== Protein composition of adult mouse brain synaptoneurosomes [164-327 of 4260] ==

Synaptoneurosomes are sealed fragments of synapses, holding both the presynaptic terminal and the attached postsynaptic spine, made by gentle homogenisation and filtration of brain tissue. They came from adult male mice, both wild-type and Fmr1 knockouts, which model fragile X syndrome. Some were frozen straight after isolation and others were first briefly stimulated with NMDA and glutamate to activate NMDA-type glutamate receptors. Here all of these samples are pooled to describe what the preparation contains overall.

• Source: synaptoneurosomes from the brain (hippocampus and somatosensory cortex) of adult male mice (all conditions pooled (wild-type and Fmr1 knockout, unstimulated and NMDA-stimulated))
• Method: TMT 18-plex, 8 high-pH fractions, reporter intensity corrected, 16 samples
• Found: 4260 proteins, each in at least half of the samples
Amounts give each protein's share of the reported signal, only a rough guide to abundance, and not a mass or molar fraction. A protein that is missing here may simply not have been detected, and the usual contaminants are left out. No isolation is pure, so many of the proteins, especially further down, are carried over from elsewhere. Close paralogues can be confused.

• Non-selective voltage-gated ion channel VDAC2 (Vdac2)  0.12%
• Ras-related protein Rab-3A (Rab3a)  0.12%
• S-adenosylhomocysteine hydrolase-like protein 1 (Ahcyl1)  0.12%
• G protein-regulated inducer of neurite outgrowth 1 (Gprin1)  0.12%
• Peroxiredoxin-6 (Prdx6)  0.12%
• Peroxiredoxin-1 (Prdx1)  0.12%
• Actin-related protein 3 (Actr3)  0.11%
• Septin 8 (Septin8)  0.11%
• Neurofascin (Nfasc)  0.11%
• CaM kinase-like vesicle-associated protein (Camkv)  0.11%
• Adenylyl cyclase-associated protein 1 (Cap1)  0.11%
• Septin (Septin5)  0.11%
• ADP/ATP translocase 2 (Slc25a5)  0.11%
• Reticulon-4 (Rtn4)  0.11%
• Tubulin beta-3 chain (Tubb3)  0.11%
• Glutathione S-transferase Mu 1 (Gstm1)  0.11%
• V-type proton ATPase subunit d 1 (Atp6v0d1)  0.11%
• BAR/IMD domain-containing adapter protein 2 (Baiap2)  0.11%
• Calcium-transporting ATPase (Atp2b3)  0.11%
• Dynamin-1-like protein (Dnm1l)  0.11%
• Tenascin-R (Tnr)  0.11%
• Sodium/calcium exchanger 2 (Slc8a2)  0.11%
• F-actin-capping protein subunit beta (Capzb)  0.11%
• Dynamin-like GTPase OPA1, mitochondrial (Opa1)  0.11%
• Tubulin beta-5 chain (Tubb5)  0.11%
• Puromycin-sensitive aminopeptidase (Npepps)  0.11%
• Disks large homolog 4 (Dlg4)  0.11%
• Solute carrier family 12 member 5 (Slc12a5)  0.11%
• L-lactate dehydrogenase A chain (Ldha)  0.11%
• Succinate dehydrogenase [ubiquinone] flavoprotein subunit, mitochondrial (Sdha)  0.11%
• Alpha-synuclein (Snca)  0.11%
• Tubulin polymerization-promoting protein (Tppp)  0.11%
• Prolow-density lipoprotein receptor-related protein 1 (Lrp1)  0.11%
• Amphiphysin (Amph)  0.11%
• Glutamate receptor 2 (Gria2)  0.11%
• Rab GDP dissociation inhibitor beta (Gdi2)  0.11%
• NAD-dependent protein deacetylase sirtuin-2 (Sirt2)  0.1%
• Succinyl-CoA:3-ketoacid coenzyme A transferase 1, mitochondrial (Oxct1)  0.1%
• Cytochrome c oxidase subunit 5B, mitochondrial (Cox5b)  0.1%
• Pyruvate dehydrogenase E1 component subunit beta, mitochondrial (Pdhb)  0.1%
• Elongation factor Tu, mitochondrial (Tufm)  0.1%
• Heterogeneous nuclear ribonucleoprotein A3 (Hnrnpa3)  0.1%
• Phosphatidylethanolamine-binding protein 1 (Pebp1)  0.1%
• Transgelin-3 (Tagln3)  0.1%
• Mitochondrial import receptor subunit TOM70 (Tomm70)  0.1%
• Voltage-dependent calcium channel subunit alpha-2/delta-1 (Cacna2d1)  0.1%
• Dihydrolipoyl dehydrogenase, mitochondrial (Dld)  0.1%
• Hemoglobin subunit beta-2 (Hbb-b2)  0.1%
• Neurochondrin (Ncdn)  0.1%
• Endophilin-A2 (Sh3gl1)  0.1%
• Plasma membrane calcium-transporting ATPase 4 (Atp2b4)  0.1%
• NADH dehydrogenase [ubiquinone] flavoprotein 1, mitochondrial (Ndufv1)  0.1%
• 14-3-3 protein gamma (Ywhag)  0.1%
• Heterogeneous nuclear ribonucleoproteins A2/B1 (Hnrnpa2b1)  0.1%
• ATP-dependent 6-phosphofructokinase, muscle type (Pfkm)  0.099%
• Beta-adducin (Add2)  0.098%
• N(G),N(G)-dimethylarginine dimethylaminohydrolase 1 (Ddah1)  0.097%
• ATP synthase peripheral stalk subunit OSCP, mitochondrial (Atp5po)  0.097%
• Acetyl-CoA acetyltransferase, mitochondrial (Acat1)  0.097%
• Catenin alpha-2 (Ctnna2)  0.096%
• Heat shock protein 105 kDa (Hsph1)  0.096%
• AP2-associated protein kinase 1 (Aak1)  0.096%
• Guanine nucleotide-binding protein G(i) subunit alpha-1 (Gnai1)  0.095%
• WD repeat-containing protein 7 (Wdr7)  0.094%
• Succinate--CoA ligase [ADP-forming] subunit beta, mitochondrial (Sucla2)  0.094%
• Actin, alpha skeletal muscle (Acta1/Actc1/Acta2/…)  0.093%
• Peroxiredoxin-5, mitochondrial (Prdx5)  0.093%
• Neuron-specific calcium-binding protein hippocalcin (Hpca)  0.093%
• Complexin-1 (Cplx1)  0.093%
• cGMP-dependent 3',5'-cyclic phosphodiesterase (Pde2a)  0.093%
• Transforming protein RhoA (Rhoa/Rhoc)  0.092%
• Tropomyosin 3, gamma (Tpm3)  0.092%
• Dynamin-3 (Dnm3)  0.091%
• Limbic system-associated membrane protein (Lsamp)  0.091%
• Synaptic vesicle glycoprotein 2A (Sv2a)  0.091%
• Copine-6 (Cpne6)  0.091%
• Calreticulin (Calr)  0.091%
• Paralemmin-1 (Palm)  0.09%
• Guanine deaminase (Gda)  0.09%
• Cytochrome c1, heme protein, mitochondrial (Cyc1)  0.09%
• ADP-ribosylation factor 1 (Arf1)  0.09%
• SH3 and multiple ankyrin repeat domains protein 3 (Shank3)  0.09%
• Cytochrome c oxidase subunit 6C (Cox6c)  0.09%
• Neuronal membrane glycoprotein M6-a (Gpm6a)  0.089%
• Succinate dehydrogenase [ubiquinone] iron-sulfur subunit, mitochondrial (Sdhb)  0.089%
• Histone H1.2 (H1-2/H1-6)  0.088%
• NADH dehydrogenase [ubiquinone] 1 alpha subcomplex subunit 8 (Ndufa8)  0.088%
• Protein kinase C beta type (Prkcb)  0.088%
• Reticulon-1 (Rtn1)  0.088%
• Neuronal-specific septin-3 (Septin3)  0.087%
• Parkinson disease protein 7 homolog (Park7)  0.087%
• Carbonic anhydrase 2 (Ca2)  0.087%
• Serine/threonine-protein kinase PAK 1 (Pak1)  0.087%
• Elongation factor 1-alpha 1 (Eef1a1)  0.086%
• Gamma-soluble NSF attachment protein (Napg)  0.085%
• Serine/threonine-protein phosphatase 2B catalytic subunit beta isoform (Ppp3cb)  0.085%
• IQ motif and SEC7 domain-containing protein 2 (Iqsec2)  0.085%
• ATP-dependent 6-phosphofructokinase, platelet type (Pfkp)  0.085%
• 14-3-3 protein eta (Ywhah)  0.085%
• Anion exchange protein (Slc4a4)  0.084%
• ATP synthase peripheral stalk subunit b, mitochondrial (Atp5pb)  0.084%
• Peripheral plasma membrane protein CASK (Cask)  0.084%
• Fascin (Fscn1)  0.084%
• Sodium channel protein type 2 subunit alpha (Scn2a)  0.084%
• Long-chain-fatty-acid--CoA ligase 6 (Acsl6)  0.083%
• SH3 and multiple ankyrin repeat domains protein 2 (Shank2)  0.083%
• Alpha-adducin (Add1)  0.083%
• Coronin-1A (Coro1a)  0.083%
• Synaptic vesicle glycoprotein 2B (Sv2b)  0.082%
• Phosphatidylinositol 4-kinase alpha (Pi4ka)  0.082%
• Succinate-semialdehyde dehydrogenase, mitochondrial (Aldh5a1)  0.082%
• Disintegrin and metalloproteinase domain-containing protein 22 (Adam22)  0.082%
• Dihydropyrimidinase-related protein 3 (Dpysl3)  0.082%
• Cytoplasmic dynein 1 light intermediate chain 1 (Dync1li1)  0.082%
• Dihydrolipoyllysine-residue acetyltransferase component of pyruvate dehydrogenase complex, mitochondrial (Dlat)  0.082%
• Mitogen-activated protein kinase 1 (Mapk1)  0.081%
• Protein phosphatase 3 catalytic subunit alpha (Ppp3ca)  0.081%
• Neuronal cell adhesion molecule (Nrcam)  0.081%
• Src substrate cortactin (Cttn)  0.081%
• CD166 antigen (Alcam)  0.081%
• Auxilin (Dnajc6)  0.08%
• Cytoplasmic FMR1-interacting protein 2 (Cyfip2)  0.079%
• Heterogeneous nuclear ribonucleoprotein U (Hnrnpu)  0.079%
• V-type proton ATPase subunit H (Atp6v1h)  0.079%
• Cytosolic 10-formyltetrahydrofolate dehydrogenase (Aldh1l1)  0.079%
• Pyruvate carboxylase, mitochondrial (Pc)  0.079%
• Dihydropyrimidinase-related protein 5 (Dpysl5)  0.079%
• Excitatory amino acid transporter 1 (Slc1a3)  0.079%
• Protein NDRG2 (Ndrg2)  0.078%
• Rap1 GTPase-GDP dissociation stimulator 1 (Rap1gds1)  0.078%
• NADH dehydrogenase [ubiquinone] iron-sulfur protein 2, mitochondrial (Ndufs2)  0.078%
• Clathrin light chain B (Cltb)  0.078%
• Fatty acid-binding protein 5 (Fabp5)  0.078%
• Trifunctional enzyme subunit alpha, mitochondrial (Hadha)  0.077%
• Kinesin light chain 1 (Klc1)  0.077%
• Leucine-rich repeat-containing protein 7 (Lrrc7)  0.077%
• Ras-related protein Rab-7a (Rab7a)  0.077%
• UDP-N-acetylglucosamine--peptide N-acetylglucosaminyltransferase 110 kDa subunit (Ogt)  0.077%
• T-complex protein 1 subunit epsilon (Cct5)  0.076%
• Dual specificity mitogen-activated protein kinase kinase 1 (Map2k1)  0.076%
• Drebrin (Dbn1)  0.076%
• Fumarate hydratase, mitochondrial (Fh)  0.076%
• EH domain-containing protein 3 (Ehd3)  0.076%
• Serine/threonine-protein kinase DCLK1 (Dclk1)  0.076%
• A-type potassium channel modulatory protein DPP6 (Dpp6)  0.076%
• Histone H3.2 (H3c2)  0.075%
• Disks large homolog 1 (Dlg1)  0.075%
• Calnexin (Canx)  0.075%
• Nucleoside diphosphate kinase B (Nme2)  0.075%
• Heterogeneous nuclear ribonucleoprotein L (Hnrnpl)  0.074%
• Glutamate receptor ionotropic, NMDA 2B (Grin2b)  0.074%
• Inactive dipeptidyl peptidase 10 (Dpp10)  0.074%
• Dynactin subunit 2 (Dctn2)  0.074%
• Phosphoglucomutase-1 (Pgm1)  0.074%
• PH and SEC7 domain-containing protein 3 (Psd3)  0.074%
• Neurocalcin-delta (Ncald)  0.074%
• F-actin-capping protein subunit alpha-2 (Capza2)  0.072%
• Tyrosine-protein phosphatase non-receptor type substrate 1 (Sirpa)  0.072%
• Annexin A5 (Anxa5)  0.072%
• Ryanodine receptor 2 (Ryr2)  0.072%
• Prelamin-A/C (Lmna)  0.072%
• calcium/calmodulin-dependent protein kinase (Camk2d)  0.072%
• Isocitrate dehydrogenase [NAD] subunit gamma 1, mitochondrial (Idh3g)  0.072%
• AP-3 complex subunit delta-1 (Ap3d1)  0.072%